## Proteome of cultured mouse primary hepatocytes treated with control siRNA (rows 1–271 of 7603)

Hepatocytes were isolated from livers of young adult male C57BL/6 mice by collagenase perfusion and purified on a Percoll gradient. They were cultured for up to two days and transfected with a scrambled, non-targeting siRNA. These cells are the controls for knockdown of Lrrc58, a proposed regulator of cysteine dioxygenase.

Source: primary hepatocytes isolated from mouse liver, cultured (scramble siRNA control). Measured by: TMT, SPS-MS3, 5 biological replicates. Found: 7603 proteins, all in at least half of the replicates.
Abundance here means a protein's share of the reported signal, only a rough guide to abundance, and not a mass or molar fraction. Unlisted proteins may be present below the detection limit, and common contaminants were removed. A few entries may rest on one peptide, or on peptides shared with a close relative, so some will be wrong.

Gene,Protein name,Amount (%)
Cps1,"Carbamoyl-phosphate synthase [ammonia], mitochondrial",1.5
Scp2,Sterol carrier protein 2,0.45
Aldh2,"Aldehyde dehydrogenase, mitochondrial",0.37
Atp5f1a,"ATP synthase F(1) complex subunit alpha, mitochondrial",0.36
Hspd1,"60 kDa heat shock protein, mitochondrial",0.34
Acaa2,"3-ketoacyl-CoA thiolase, mitochondrial",0.33
Glud1,"Glutamate dehydrogenase 1, mitochondrial",0.31
Uox,Uricase,0.3
Pc,"Pyruvate carboxylase, mitochondrial",0.28
Cat,Catalase,0.27
Aldh1l1,Cytosolic 10-formyltetrahydrofolate dehydrogenase,0.27
Myh9,Myosin-9,0.27
Aldob,Fructose-bisphosphate aldolase B,0.27
Atp5f1b,"ATP synthase F(1) complex catalytic subunit beta, mitochondrial",0.26
Plec,Plectin,0.26
Hspa5,Endoplasmic reticulum chaperone BiP,0.26
Hadha,"Trifunctional enzyme subunit alpha, mitochondrial",0.24
Krt8,"Keratin, type II cytoskeletal 8",0.24
Ass1,Argininosuccinate synthase,0.23
Acsl1,Long-chain-fatty-acid--CoA ligase 1,0.23
Hsp90b1,Endoplasmin,0.21
Selenbp1,Methanethiol oxidase,0.21
Krt18,"Keratin, type I cytoskeletal 18",0.21
Hspa9,"Stress-70 protein, mitochondrial",0.21
Ehhadh,Peroxisomal bifunctional enzyme,0.2
Got2,"Aspartate aminotransferase, mitochondrial",0.2
Ahcy,Adenosylhomocysteinase,0.2
Gstp2,Glutathione S-transferase P 2,0.2
P4hb,Protein disulfide-isomerase,0.2
Aldh6a1,"Methylmalonate-semialdehyde/malonate-semialdehyde dehydrogenase [acylating], mitochondrial",0.2
Hspa8,Heat shock cognate 71 kDa protein,0.19
Otc,"Ornithine transcarbamylase, mitochondrial",0.18
Flnb,Filamin-B,0.18
Acox1,Peroxisomal acyl-coenzyme A oxidase 1,0.18
Sardh,"Sarcosine dehydrogenase, mitochondrial",0.18
Rrbp1,Ribosome-binding protein 1,0.18
Dync1h1,Cytoplasmic dynein 1 heavy chain 1,0.18
Eef2,Elongation factor 2,0.18
Hmgcs2,"Hydroxymethylglutaryl-CoA synthase, mitochondrial",0.17
Nnt,"NAD(P) transhydrogenase, mitochondrial",0.17
Vwa8,von Willebrand factor A domain-containing protein 8,0.17
Mttp,Microsomal triglyceride transfer protein large subunit,0.17
Hsd17b4,Peroxisomal multifunctional enzyme type 2,0.17
Bhmt,Betaine--homocysteine S-methyltransferase 1,0.17
Etfa,"Electron transfer flavoprotein subunit alpha, mitochondrial",0.17
Fasn,Fatty acid synthase,0.16
Fmo5,Flavin-containing monooxygenase 5,0.16
Sptan1,"Spectrin alpha chain, non-erythrocytic 1",0.15
Gm10358,Glyceraldehyde-3-phosphate dehydrogenase,0.15
Sord,Sorbitol dehydrogenase,0.15
Hsp90aa1,Heat shock protein HSP 90-alpha,0.15
Eno1,Alpha-enolase,0.15
Eppk1,Epiplakin,0.15
Pdia3,Protein disulfide-isomerase A3,0.14
Pygl,"Glycogen phosphorylase, liver form",0.14
Aass,"Alpha-aminoadipic semialdehyde synthase, mitochondrial",0.14
Slc25a13,"Electrogenic aspartate/glutamate antiporter SLC25A13, mitochondrial",0.14
Ranbp2,E3 SUMO-protein ligase RanBP2,0.14
Sdha,"Succinate dehydrogenase [ubiquinone] flavoprotein subunit, mitochondrial",0.14
Cltc,Clathrin heavy chain 1,0.14
Adh1,Alcohol dehydrogenase 1,0.14
Acly,ATP-citrate synthase,0.14
Atp5f1c,"ATP synthase F(1) complex subunit gamma, mitochondrial",0.14
Atp1a1,Sodium/potassium-transporting ATPase subunit alpha-1,0.14
Acat1,"Acetyl-CoA acetyltransferase, mitochondrial",0.13
Acadvl,"Very long-chain specific acyl-CoA dehydrogenase, mitochondrial",0.13
Calr,Calreticulin,0.13
Tln1,Talin-1,0.13
Lrpprc,"Leucine-rich PPR motif-containing protein, mitochondrial",0.13
Ncl,Nucleolin,0.13
Ndufs1,"NADH-ubiquinone oxidoreductase 75 kDa subunit, mitochondrial",0.13
Slc25a5,ADP/ATP translocase 2,0.12
Tuba1c,Tubulin alpha-1C chain,0.12
Rpn1,Dolichyl-diphosphooligosaccharide--protein glycosyltransferase subunit 1,0.12
Actn4,Alpha-actinin-4,0.12
Ephx2,Bifunctional epoxide hydrolase 2,0.12
Sptbn1,"Spectrin beta chain, non-erythrocytic 1",0.12
Hadhb,"Trifunctional enzyme subunit beta, mitochondrial",0.12
Pcca,"Propionyl-CoA carboxylase alpha chain, mitochondrial",0.12
Pdia4,Protein disulfide-isomerase A4,0.12
Ca3,Carbonic anhydrase 3,0.12
Gcn1,Stalled ribosome sensor GCN1,0.12
Pgk1,Phosphoglycerate kinase 1,0.12
Sucla2,"Succinate--CoA ligase [ADP-forming] subunit beta, mitochondrial",0.12
Por,NADPH--cytochrome P450 reductase,0.12
Echs1,"Enoyl-CoA hydratase, mitochondrial",0.12
Idh1,Isocitrate dehydrogenase [NADP] cytoplasmic,0.12
Tufm,"Elongation factor Tu, mitochondrial",0.12
Eef1a1,Elongation factor 1-alpha 1,0.12
Hdlbp,Vigilin,0.11
Cyp2a12,Cytochrome P450 2A12,0.11
Slc27a5,Long-chain fatty acid transport protein 5,0.11
Iqgap2,Ras GTPase-activating-like protein IQGAP2,0.11
Eprs1,Bifunctional glutamate/proline--tRNA ligase,0.11
Tkfc,Triokinase/FMN cyclase,0.11
Aldh1a7,"Aldehyde dehydrogenase, cytosolic 1",0.11
Dmgdh,"Dimethylglycine dehydrogenase, mitochondrial",0.11
Slc27a2,Long-chain fatty acid transport protein 2,0.11
Mug1,Murinoglobulin-1,0.11
Cyp3a11,Cytochrome P450 3A11,0.11
Flna,Filamin-A,0.11
Vdac1,Non-selective voltage-gated ion channel VDAC1,0.11
Ahnak,AHNAK nucleoprotein (desmoyokin),0.11
Akr1c6,Estradiol 17 beta-dehydrogenase 5,0.11
Canx,Calnexin,0.11
Mup17,Major urinary protein 17,0.11
Eef1a2,Elongation factor 1-alpha 2,0.11
Hyou1,Hypoxia up-regulated protein 1,0.11
Immt,MICOS complex subunit Mic60,0.11
Cad,Multifunctional protein CAD,0.11
Aco2,"Aconitate hydratase, mitochondrial",0.11
C3,Complement C3,0.11
Mthfd1,"C-1-tetrahydrofolate synthase, cytoplasmic",0.1
Atp2a2,Sarcoplasmic/endoplasmic reticulum calcium ATPase 2,0.1
Aldh7a1,Alpha-aminoadipic semialdehyde dehydrogenase,0.1
Ganab,Neutral alpha-glucosidase AB,0.1
Acad11,Acyl-CoA dehydrogenase family member 11,0.1
Suclg1,"Succinate--CoA ligase [ADP/GDP-forming] subunit alpha, mitochondrial",0.1
Etfdh,"Electron transfer flavoprotein-ubiquinone oxidoreductase, mitochondrial",0.1
Myh10,Myosin-10,0.1
Lap3,Cytosol aminopeptidase,0.1
Vcl,Vinculin,0.1
Mia3,Transport and Golgi organization protein 1 homolog,0.099
Ugt2b5,UDP-glucuronosyltransferase,0.099
Agl,"Amylo-1,6-glucosidase, 4-alpha-glucanotransferase",0.098
Cyb5r3,NADH-cytochrome b5 reductase 3,0.098
Decr1,"2,4-dienoyl-CoA reductase [(3E)-enoyl-CoA-producing], mitochondrial",0.098
Suclg2,"Succinate--CoA ligase [GDP-forming] subunit beta, mitochondrial",0.097
Cyp2e1,Cytochrome P450 2E1,0.097
Arg1,Arginase-1,0.097
Anxa6,Annexin A6,0.097
Bdh1,"D-beta-hydroxybutyrate dehydrogenase, mitochondrial",0.096
Mdh2,"Malate dehydrogenase, mitochondrial",0.096
Mtarc2,Mitochondrial amidoxime reducing component 2,0.096
Alb,Albumin,0.095
Cyp2f2,Cytochrome P450 2F2,0.094
Aox3,Aldehyde oxidase 3,0.094
Maob,Amine oxidase [flavin-containing] B,0.094
Hpd,4-hydroxyphenylpyruvate dioxygenase,0.093
Aldh9a1,4-trimethylaminobutyraldehyde dehydrogenase,0.093
Atp5pb,"ATP synthase peripheral stalk subunit b, mitochondrial",0.093
Aldh8a1,2-aminomuconic semialdehyde dehydrogenase,0.093
Abcd3,ATP-binding cassette sub-family D member 3,0.092
Gm4952,Glycine N-acyltransferase-like protein,0.091
Hspe1,"10 kDa heat shock protein, mitochondrial",0.091
Eif3a,Eukaryotic translation initiation factor 3 subunit A,0.091
Kmo,Kynurenine 3-monooxygenase,0.091
Prdx1,Peroxiredoxin-1,0.091
Acadm,"Medium-chain specific acyl-CoA dehydrogenase, mitochondrial",0.091
Tkt,Transketolase,0.09
Prdx5,"Peroxiredoxin-5, mitochondrial",0.09
Pipox,Peroxisomal sarcosine oxidase,0.09
Asl,Argininosuccinate lyase,0.089
Myo1b,Unconventional myosin-Ib,0.089
Hnrnpu,Heterogeneous nuclear ribonucleoprotein U,0.089
Agxt2,"Alanine--glyoxylate aminotransferase 2, mitochondrial",0.089
Acsl5,Long-chain-fatty-acid--CoA ligase 5,0.088
Fbp1,"Fructose-1,6-bisphosphatase 1",0.088
Rpl7a,Large ribosomal subunit protein eL8,0.088
Dlst,"Dihydrolipoyllysine-residue succinyltransferase component of 2-oxoglutarate dehydrogenase complex, mitochondrial",0.088
Fh,"Fumarate hydratase, mitochondrial",0.088
Gstm1,Glutathione S-transferase Mu 1,0.087
Ugt2a3,UDP-glucuronosyltransferase 2A3,0.086
Bcap31,B-cell receptor-associated protein 31,0.086
Idh2,"Isocitrate dehydrogenase [NADP], mitochondrial",0.086
Ces1d,Carboxylesterase 1D,0.085
Uqcrc1,"Cytochrome b-c1 complex subunit 1, mitochondrial",0.085
Rnf213,E3 ubiquitin-protein ligase RNF213,0.085
Eef1g,Elongation factor 1-gamma,0.085
Adk,Adenosine kinase,0.084
Slc25a3,Solute carrier family 25 member 3,0.084
Sec31a,Protein transport protein Sec31A,0.084
Gulo,L-gulonolactone oxidase,0.084
Rack1,Small ribosomal subunit protein RACK1,0.084
Hspa4,Heat shock 70 kDa protein 4,0.084
Hsp90ab1,Heat shock protein HSP 90-beta,0.084
Acaa1a,"3-ketoacyl-CoA thiolase A, peroxisomal",0.083
Acsm1,"Acyl-coenzyme A synthetase ACSM1, mitochondrial",0.083
Snrnp200,U5 small nuclear ribonucleoprotein 200 kDa helicase,0.083
Rpl4,Large ribosomal subunit protein uL4,0.083
Hist1h2bp,Histone H2B type 1-P,0.083
Uqcrc2,"Cytochrome b-c1 complex subunit 2, mitochondrial",0.083
Uggt1,UDP-glucose:glycoprotein glucosyltransferase 1,0.082
Ogdh,2-oxoglutarate dehydrogenase complex component E1,0.082
Gnmt,Glycine N-methyltransferase,0.082
Cyp27a1,"Sterol 26-hydroxylase, mitochondrial",0.082
Aco1,Cytoplasmic aconitate hydratase,0.081
Lonp1,"Lon protease homolog, mitochondrial",0.081
Etfb,Electron transfer flavoprotein subunit beta,0.081
Ces3b,Carboxylesterase 3B,0.081
Ppia,Peptidyl-prolyl cis-trans isomerase A,0.081
Ces1f,Carboxylesterase 1F,0.081
Sptbn2,Spectrin beta chain,0.081
H4c1,Histone H4,0.081
Dbt,"Lipoamide acyltransferase component of branched-chain alpha-keto acid dehydrogenase complex, mitochondrial",0.08
Rps3,Small ribosomal subunit protein uS3,0.08
Lrp1,Prolow-density lipoprotein receptor-related protein 1,0.08
Abcb11,Bile salt export pump,0.08
Tpi1,Triosephosphate isomerase,0.079
Letm1,Mitochondrial proton/calcium exchanger protein,0.079
Cyp1a2,Cytochrome P450 1A2,0.079
Uroc1,Urocanate hydratase,0.079
Copa,Coatomer subunit alpha,0.078
Bphl,Serine hydrolase BPHL,0.078
Tpr,Nucleoprotein TPR,0.078
Dld,"Dihydrolipoyl dehydrogenase, mitochondrial",0.078
Cyp2c23,Cytochrome P450 2C44,0.078
Tgm2,Protein-glutamine gamma-glutamyltransferase 2,0.078
Aldh1a1,Aldehyde dehydrogenase 1A1,0.078
Rplp0,Large ribosomal subunit protein uL10,0.078
Hsd11b1,11-beta-hydroxysteroid dehydrogenase 1,0.078
Ephx1,Epoxide hydrolase 1,0.078
Acadl,"Long-chain-specific acyl-CoA dehydrogenase, mitochondrial",0.077
Stip1,Stress-induced-phosphoprotein 1,0.077
Cct8,T-complex protein 1 subunit theta,0.077
Shmt2,"Serine hydroxymethyltransferase, mitochondrial",0.077
Fabp1,"Fatty acid-binding protein, liver",0.077
Rdh16,Retinol dehydrogenase 16,0.076
Apob,Apolipoprotein B-100,0.076
Gpx1,Glutathione peroxidase 1,0.076
Cct2,T-complex protein 1 subunit beta,0.076
Snd1,Staphylococcal nuclease domain-containing protein 1,0.076
Ivd,"Isovaleryl-CoA dehydrogenase, mitochondrial",0.075
Hacl1,2-hydroxyacyl-CoA lyase 1,0.075
Cpt1a,"Carnitine O-palmitoyltransferase 1, liver isoform",0.074
Aldh4a1,"Delta-1-pyrroline-5-carboxylate dehydrogenase, mitochondrial",0.074
Csde1,Cold shock domain-containing protein E1,0.074
Pck1,"Phosphoenolpyruvate carboxykinase, cytosolic [GTP]",0.074
Aadac,Arylacetamide deacetylase,0.074
Ndufs2,"NADH dehydrogenase [ubiquinone] iron-sulfur protein 2, mitochondrial",0.074
Cpt2,"Carnitine O-palmitoyltransferase 2, mitochondrial",0.074
Rps3a,Small ribosomal subunit protein eS1,0.074
Aifm1,"Apoptosis-inducing factor 1, mitochondrial",0.074
Rpl7,Large ribosomal subunit protein uL30,0.074
Acox2,Peroxisomal acyl-coenzyme A oxidase 2,0.074
Nomo1,BOS complex subunit NOMO1,0.073
Sdhb,"Succinate dehydrogenase [ubiquinone] iron-sulfur subunit, mitochondrial",0.073
Hnrnpm,Heterogeneous nuclear ribonucleoprotein M,0.073
Gpd2,"Glycerol-3-phosphate dehydrogenase, mitochondrial",0.073
Psmd2,26S proteasome non-ATPase regulatory subunit 2,0.072
Ugp2,UTP--glucose-1-phosphate uridylyltransferase,0.071
Utrn,Utrophin,0.071
Abat,"4-aminobutyrate aminotransferase, mitochondrial",0.071
Rps10,Small ribosomal subunit protein eS10,0.071
Ugt1a1,UDP-glucuronosyltransferase 1A1,0.071
Ugt2b1,UDP-glucuronosyltransferase,0.071
Plin2,Perilipin-2,0.071
Hal,Histidine ammonia-lyase,0.07
Ldha,L-lactate dehydrogenase A chain,0.07
Ak3,"GTP:AMP phosphotransferase AK3, mitochondrial",0.07
Vars1,Valine--tRNA ligase,0.07
Golgb1,"Golgi autoantigen, golgin subfamily b, macrogolgin 1",0.07
Hsd17b13,17-beta-hydroxysteroid dehydrogenase 13,0.07
Pzp,Pregnancy zone protein,0.069
Slc25a4,ADP/ATP translocase 1,0.069
Prpf8,Pre-mRNA-processing-splicing factor 8,0.069
Cfl1,Cofilin-1,0.068
Ftcd,Formimidoyltransferase-cyclodeaminase,0.068
Ces1,Liver carboxylesterase 1,0.068
Tomm70,Mitochondrial import receptor subunit TOM70,0.068
Dars1,"Aspartate--tRNA ligase, cytoplasmic",0.068
Cct4,T-complex protein 1 subunit delta,0.068
Ces2a,Pyrethroid hydrolase Ces2a,0.068
Dlat,"Dihydrolipoyllysine-residue acetyltransferase component of pyruvate dehydrogenase complex, mitochondrial",0.067
Vdac3,Non-selective voltage-gated ion channel VDAC3,0.067
Gstz1,Maleylacetoacetate isomerase,0.067
Ugt2b34,UDP-glucuronosyltransferase,0.067
Ola1,Obg-like ATPase 1,0.067
Sod2,"Superoxide dismutase [Mn], mitochondrial",0.066
Ddx21,Nucleolar RNA helicase 2,0.066
Lars1,"Leucine--tRNA ligase, cytoplasmic",0.066

Carbamoyl-phosphate synthase 1 is by far the most abundant protein. Other urea-cycle, peroxisomal and mitochondrial enzymes follow, together with the hepatocyte keratins 8 and 18. Primary hepatocytes begin to lose some liver functions within days in culture. The five replicates are separate cultures, not separate mice.